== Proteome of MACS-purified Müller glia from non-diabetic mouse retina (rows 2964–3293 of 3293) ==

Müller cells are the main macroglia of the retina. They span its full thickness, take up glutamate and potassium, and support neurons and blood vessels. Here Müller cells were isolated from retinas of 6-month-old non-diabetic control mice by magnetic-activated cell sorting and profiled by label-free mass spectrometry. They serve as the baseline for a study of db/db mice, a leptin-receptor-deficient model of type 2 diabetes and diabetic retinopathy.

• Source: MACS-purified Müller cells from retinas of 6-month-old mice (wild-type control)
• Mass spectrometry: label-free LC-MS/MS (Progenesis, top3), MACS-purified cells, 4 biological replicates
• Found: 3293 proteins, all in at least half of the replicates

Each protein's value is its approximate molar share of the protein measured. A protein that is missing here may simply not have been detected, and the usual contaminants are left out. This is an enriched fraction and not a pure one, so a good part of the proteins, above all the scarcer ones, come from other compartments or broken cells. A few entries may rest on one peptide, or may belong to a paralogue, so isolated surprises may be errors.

2964. STAG1 [2.6 ppm]
2965. PRKCI, Prkci [2.6 ppm]
2966. LLGL2 [2.6 ppm]
2967. RPL36AL [2.6 ppm]
2968. SH3PXD2B [2.6 ppm]
2969. RAPGEF4, Rapgef4 [2.6 ppm]
2970. RNF185 [2.6 ppm]
2971. SCFD2 [2.6 ppm]
2972. STK10 [2.6 ppm, seen in 3 of 4]
2973. 4931406C07RIK [2.6 ppm]
2974. ATP5J [2.6 ppm]
2975. PLA2G4A [2.5 ppm]
2976. PDK3 [2.5 ppm]
2977. HECTD1, Hectd1 [2.5 ppm]
2978. STK38 [2.5 ppm]
2979. LACTBL1, Lactbl1 [2.5 ppm]
2980. SEC23B [2.5 ppm]
2981. ADGRV1, Adgrv1 [2.5 ppm]
2982. CTNNAL1, Ctnnal1 [2.5 ppm]
2983. ARMC8 [2.5 ppm]
2984. CTSC [2.5 ppm]
2985. CRYAB, Cryab [2.5 ppm]
2986. VPS33B [2.4 ppm]
2987. STRIP1, Strip1 [2.4 ppm]
2988. SMEK1 [2.4 ppm]
2989. ARSB [2.4 ppm]
2990. S1PR3 [2.4 ppm, seen in 3 of 4]
2991. HCCS [2.4 ppm]
2992. ECSIT, Ecsit [2.4 ppm]
2993. PDZD8 [2.4 ppm]
2994. RABGEF1, Rabgef1 [2.4 ppm]
2995. ALG11 [2.4 ppm]
2996. GSTO1 [2.4 ppm]
2997. PEX11B [2.4 ppm]
2998. 2810408M09RIK [2.4 ppm]
2999. DOCK7 [2.4 ppm]
3000. DCAF8 [2.4 ppm]
3001. CAB39L [2.4 ppm]
3002. CCNB3 [2.4 ppm]
3003. CTNNBL1, Ctnnbl1 [2.4 ppm]
3004. FAM46D [2.4 ppm]
3005. OSBPL2, Osbpl2 [2.4 ppm]
3006. PAKAP, Pakap [2.4 ppm, seen in 3 of 4]
3007. RFT1 [2.3 ppm]
3008. GNAL [2.3 ppm]
3009. TSPAN15, Tspan15 [2.3 ppm]
3010. HIP1 [2.3 ppm]
3011. NINJ1 [2.3 ppm]
3012. COMMD2, Commd2 [2.3 ppm]
3013. ZFP112 [2.3 ppm]
3014. GFPT1 [2.3 ppm]
3015. SGTA [2.3 ppm]
3016. CDIP1 [2.3 ppm]
3017. TAP2 [2.3 ppm]
3018. TMCO1 [2.3 ppm]
3019. CERS4 [2.3 ppm]
3020. ZYG11B [2.3 ppm]
3021. CDH2 [2.3 ppm]
3022. MRPS34 [2.3 ppm]
3023. ELP2 [2.2 ppm]
3024. EMC10 [2.2 ppm]
3025. MYH7B [2.2 ppm]
3026. TJP2 [2.2 ppm]
3027. DKC1 [2.2 ppm]
3028. SMARCC2, Smarcc2 [2.2 ppm]
3029. CSNK1G1 [2.2 ppm]
3030. CARS2 [2.2 ppm]
3031. SMARCA5, Smarca5 [2.2 ppm]
3032. MCAT [2.2 ppm]
3033. ACOX3 [2.1 ppm]
3034. SRPK3 [2.1 ppm]
3035. MSMO1 [2.1 ppm]
3036. CBL [2.1 ppm]
3037. GYS1 [2.1 ppm]
3038. NIPA1 [2.1 ppm]
3039. UNC45A [2.1 ppm]
3040. GOLT1B [2.1 ppm]
3041. PPM1M [2.1 ppm]
3042. EXOC7 [2.1 ppm, seen in 3 of 4]
3043. NUTF2 [2.1 ppm, seen in 3 of 4]
3044. IPO9 [2.1 ppm, seen in 3 of 4]
3045. CCAR1 [2.1 ppm]
3046. TRIM3 [2.1 ppm]
3047. FZD7 [2.1 ppm]
3048. CHMP4B [2 ppm]
3049. NUDT16 [2 ppm]
3050. SYN3 [2 ppm]
3051. CSNK1G3 [2 ppm]
3052. PRNP [2 ppm]
3053. A830073O21Rik, Uncharacterized protein from Mus musculus [2 ppm]
3054. PACS2 [2 ppm]
3055. MYL12A [2 ppm]
3056. ACCS [2 ppm, seen in 3 of 4]
3057. NDRG4 [2 ppm]
3058. PIGB [2 ppm]
3059. ALG8 [1.9 ppm]
3060. PARL [1.9 ppm]
3061. PRPF6 [1.9 ppm]
3062. UROD [1.9 ppm]
3063. CROCC, Crocc [1.9 ppm]
3064. HDLBP, Hdlbp [1.9 ppm]
3065. EPM2A [1.9 ppm]
3066. MMS19 [1.9 ppm]
3067. KLC4 [1.9 ppm]
3068. CHRNA4, Chrna4 [1.9 ppm]
3069. BRSK2 [1.9 ppm]
3070. COMMD4, Commd4 [1.9 ppm]
3071. SEL1L [1.9 ppm]
3072. SYNJ2BP [1.9 ppm]
3073. ITCH [1.9 ppm]
3074. SHPK [1.8 ppm]
3075. SMIM8 [1.8 ppm]
3076. CDC16 [1.8 ppm, seen in 3 of 4]
3077. GRM8 [1.8 ppm]
3078. CSRP1 [1.8 ppm]
3079. FLII [1.8 ppm]
3080. IPO4 [1.8 ppm]
3081. BRE [1.8 ppm]
3082. OGFOD3, Ogfod3 [1.8 ppm]
3083. MYO1D [1.8 ppm]
3084. RRH [1.8 ppm]
3085. TRAPPC11, Trappc11 [1.8 ppm]
3086. PPP6R2 [1.8 ppm]
3087. NXNL1 [1.7 ppm, seen in 2 of 4]
3088. EOGT [1.7 ppm]
3089. LRCH3 [1.7 ppm, seen in 3 of 4]
3090. GMPPA, Gmppa [1.7 ppm]
3091. GSTM4 [1.7 ppm]
3092. EI24 [1.7 ppm]
3093. CAND2 [1.7 ppm]
3094. PKP2 [1.6 ppm]
3095. PLCXD3, Plcxd3 [1.6 ppm]
3096. SLC24A3 [1.6 ppm]
3097. NT5C3B [1.6 ppm]
3098. ELP6 [1.6 ppm]
3099. USP4 [1.6 ppm]
3100. VPS13A [1.6 ppm]
3101. NUP210 [1.6 ppm]
3102. MRI1 [1.6 ppm]
3103. GRM1 [1.6 ppm]
3104. ACTA2 [1.6 ppm]
3105. CAR3 [1.6 ppm, seen in 3 of 4]
3106. CSK [1.6 ppm]
3107. GMPR2 [1.6 ppm]
3108. ASIC1 [1.6 ppm]
3109. GHDC [1.5 ppm]
3110. RMDN2 [1.5 ppm, seen in 3 of 4]
3111. KCNA3 [1.5 ppm]
3112. YIPF6 [1.5 ppm]
3113. NOP56 [1.5 ppm]
3114. B9D2 [1.5 ppm, seen in 3 of 4]
3115. BTBD11 [1.5 ppm]
3116. CYP24A1 [1.5 ppm]
3117. KIF5C [1.5 ppm]
3118. NECAB1, Necab1 [1.4 ppm]
3119. CYP2J9 [1.4 ppm]
3120. INADL, Inadl [1.4 ppm]
3121. EFHD2 [1.4 ppm]
3122. LETMD1, Letmd1 [1.4 ppm]
3123. LIAS [1.4 ppm]
3124. HHATL, Hhatl [1.4 ppm]
3125. GVIN1 [1.4 ppm]
3126. PPAP2A [1.4 ppm]
3127. CLCN4-2 [1.4 ppm]
3128. SPRYD7, Spryd7 [1.4 ppm]
3129. SCP2 [1.4 ppm]
3130. PKLR [1.4 ppm]
3131. ABCB8 [1.4 ppm]
3132. ADO [1.3 ppm]
3133. CRBN [1.3 ppm]
3134. DPP7 [1.3 ppm]
3135. SLC35B2 [1.3 ppm]
3136. LRRC16A [1.3 ppm]
3137. CPLX3 [1.3 ppm, seen in 2 of 4]
3138. DIAP1 [1.3 ppm]
3139. SLC22A5 [1.3 ppm]
3140. RDH5 [1.3 ppm]
3141. ALS2 [1.3 ppm]
3142. TMEM127, Transmembrane protein 127 from Erpetoichthys calabaricus [1.3 ppm, seen in 3 of 4]
3143. 0610011F06RIK [1.3 ppm, seen in 3 of 4]
3144. TBC1D8B [1.3 ppm]
3145. OLFM3 [1.2 ppm, seen in 2 of 4]
3146. STEAP4, Steap4 [1.2 ppm]
3147. CPPED1, Cpped1 [1.2 ppm]
3148. KCNJ5 [1.2 ppm]
3149. SLC7A2 [1.2 ppm, seen in 3 of 4]
3150. CACNA1F, Cacna1f [1.2 ppm, seen in 3 of 4]
3151. ALDH3B1 [1.2 ppm]
3152. ADGRA1, Adgra1 [1.2 ppm]
3153. DEGS1 [1.2 ppm]
3154. RPS27L [1.2 ppm]
3155. ABHD4 [1.2 ppm]
3156. TANC1 [1.2 ppm]
3157. TMEM55B [1.2 ppm]
3158. FCGRT, Fcgrt [1.2 ppm]
3159. TBC1D10B [1.2 ppm]
3160. FKBP3 [1.1 ppm, seen in 3 of 4]
3161. MRPL20 [1.1 ppm, seen in 3 of 4]
3162. UQCRB, Uqcrb [1.1 ppm]
3163. NDUFB5, Ndufb5 [1.1 ppm]
3164. XPO5 [1.1 ppm]
3165. TMEM259, Membralin isoform X1 from Aythya fuligula [1.1 ppm]
3166. RNF7 [1.1 ppm]
3167. PAQR4 [1.1 ppm]
3168. NAALAD2, Naalad2 [1.1 ppm]
3169. DEPTOR, Deptor [1.1 ppm, seen in 3 of 4]
3170. CACNA2D4, Cacna2d4 [1.1 ppm]
3171. ARID1A [1.1 ppm]
3172. PLD2 [1.1 ppm]
3173. TMEM63C [1.1 ppm]
3174. CDC23 [1.1 ppm]
3175. ELMOD1, Elmod1 [1 ppm]
3176. SQRDL, Sqrdl [1 ppm]
3177. POLR3D [1 ppm]
3178. GBF1 [1 ppm]
3179. EXOC8 [1 ppm]
3180. AIFM2 [1 ppm, seen in 3 of 4]
3181. IGSF11 [1 ppm]
3182. RICTOR, Rictor [1 ppm]
3183. TRPM3 [1 ppm]
3184. SRP72 [1 ppm]
3185. GNB4 [1 ppm]
3186. CYP2S1 [0.99 ppm]
3187. DNAJC16, Dnajc16 [0.98 ppm, seen in 3 of 4]
3188. MPP7 [0.98 ppm]
3189. CALCRL, Calcrl [0.97 ppm, seen in 2 of 4]
3190. ADRBK1, Adrbk1 [0.97 ppm]
3191. SRSF6 [0.96 ppm]
3192. RBM25 [0.96 ppm]
3193. VRK1 [0.95 ppm]
3194. SNRPN, Snrpn [0.95 ppm]
3195. SEZ6L2 [0.94 ppm]
3196. PPCS [0.94 ppm]
3197. DNAJC8, Dnajc8 [0.94 ppm]
3198. WDR17 [0.94 ppm]
3199. GPR158 [0.93 ppm]
3200. DHODH, Dhodh [0.93 ppm]
3201. WDR47 [0.93 ppm]
3202. TSPAN3, Tspan3 [0.92 ppm]
3203. TMEM67 [0.92 ppm]
3204. OXNAD1, Oxnad1 [0.92 ppm]
3205. KIF1A [0.9 ppm]
3206. ADGRL3, Adgrl3 [0.87 ppm]
3207. YIPF4 [0.86 ppm]
3208. EFR3B [0.86 ppm]
3209. ALG5 [0.84 ppm]
3210. DDHD1 [0.83 ppm]
3211. NEMF [0.83 ppm]
3212. CLEC2L [0.83 ppm, seen in 2 of 4]
3213. LMNA [0.82 ppm]
3214. OARD1 [0.82 ppm]
3215. H2AFY2 [0.81 ppm]
3216. DAP3 [0.8 ppm]
3217. BCR [0.8 ppm]
3218. RALGPS2, Ralgps2 [0.8 ppm, seen in 2 of 4]
3219. CAMSAP2, Camsap2 [0.79 ppm]
3220. CADM4 [0.78 ppm, seen in 2 of 4]
3221. HNRNPH3, Hnrnph3 [0.76 ppm]
3222. COG2 [0.75 ppm, seen in 3 of 4]
3223. SLCO1C1 [0.74 ppm]
3224. ARHGAP44, Arhgap44 [0.74 ppm, seen in 3 of 4]
3225. GBP3 [0.73 ppm]
3226. HDGFRP2, Hdgfrp2 [0.72 ppm]
3227. PPM1L [0.71 ppm]
3228. GLRX2 [0.71 ppm]
3229. THYN1 [0.7 ppm]
3230. RPL36 [0.69 ppm]
3231. TEX29 [0.68 ppm]
3232. DYRK1A [0.68 ppm]
3233. LUC7L2 [0.66 ppm]
3234. PTCD3 [0.66 ppm]
3235. WEE2 [0.65 ppm]
3236. LHFPL3, Lhfpl3 [0.64 ppm, seen in 3 of 4]
3237. RAB3GAP2 [0.64 ppm]
3238. 5031439G07RIK [0.63 ppm, seen in 3 of 4]
3239. LRIT1 [0.63 ppm]
3240. NDUFAF5, Ndufaf5 [0.58 ppm, seen in 3 of 4]
3241. TSPAN13, Tspan13 [0.57 ppm, seen in 3 of 4]
3242. SRPK2 [0.55 ppm, seen in 3 of 4]
3243. SLC35B4 [0.53 ppm, seen in 3 of 4]
3244. KCNJ2 [0.53 ppm]
3245. TDRKH, Tdrkh [0.53 ppm, seen in 3 of 4]
3246. FANCB, Fancb [0.53 ppm]
3247. XXYLT1, Xxylt1 [0.52 ppm]
3248. FUS [0.52 ppm]
3249. ANKS1 [0.51 ppm]
3250. ABCA15 [0.51 ppm, seen in 2 of 4]
3251. SNX32 [0.5 ppm, seen in 3 of 4]
3252. MRPL37 [0.5 ppm]
3253. CPSF7 [0.48 ppm]
3254. AP1S2 [0.47 ppm, seen in 3 of 4]
3255. NELFB, Nelfb [0.47 ppm]
3256. ASIC2 [0.46 ppm, seen in 2 of 4]
3257. AMDHD2, Amdhd2 [0.46 ppm]
3258. USP8 [0.45 ppm, seen in 3 of 4]
3259. NRXN3 [0.45 ppm, seen in 2 of 4]
3260. ITPR3 [0.44 ppm]
3261. NFIX [0.42 ppm, seen in 3 of 4]
3262. CLU [0.4 ppm]
3263. MRPL44 [0.39 ppm]
3264. ADCK3 [0.38 ppm]
3265. LACTB2, Lactb2 [0.38 ppm, seen in 3 of 4]
3266. ENDOG, Endog [0.37 ppm]
3267. GRM4 [0.36 ppm]
3268. CD59A [0.36 ppm]
3269. 2510039O18RIK [0.36 ppm]
3270. MRPS22 [0.34 ppm]
3271. GCN1L1 [0.32 ppm, seen in 3 of 4]
3272. ATP11B [0.31 ppm]
3273. L3HYPDH, L3hypdh [0.29 ppm, seen in 2 of 4]
3274. CYP51 [0.28 ppm]
3275. MARK3 [0.28 ppm]
3276. SFT2D3 [0.26 ppm]
3277. LATS1 [0.26 ppm, seen in 3 of 4]
3278. LMNB2 [0.24 ppm]
3279. HGSNAT, Hgsnat [0.23 ppm, seen in 3 of 4]
3280. MFSD6 [0.22 ppm, seen in 3 of 4]
3281. RPS15 [0.17 ppm]
3282. CD40 [0.17 ppm]
3283. ACVRL1, Acvrl1 [0.14 ppm, seen in 2 of 4]
3284. HERC4 [0.14 ppm]
3285. AQP11 [0.12 ppm, seen in 3 of 4]
3286. SPPL2A [0.11 ppm]
3287. CD79A [0.1 ppm]
3288. ZFP454 [0.064 ppm, seen in 2 of 4]
3289. AARS2 [0.046 ppm, seen in 3 of 4]
3290. AKTIP, Aktip [0.041 ppm, seen in 2 of 4]
3291. CD36 [0.04 ppm]
3292. SULT4A1 [0.032 ppm, seen in 2 of 4]
3293. SDK2 [0.0037 ppm]